**Oryza sativa Os04g0409200 Os04g0409200 protein [A0A0P0W9U3]**

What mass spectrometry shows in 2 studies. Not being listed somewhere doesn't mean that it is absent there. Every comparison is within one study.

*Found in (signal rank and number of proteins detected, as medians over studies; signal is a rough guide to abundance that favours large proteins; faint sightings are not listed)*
- shoot: no. 810 of 4300 (1 study)
- shoot (Oryza sativa with Rhizoctonia solani): no. 880 of 4300 (1 study)
- seedling: no. 1600 of 4200 (1 study)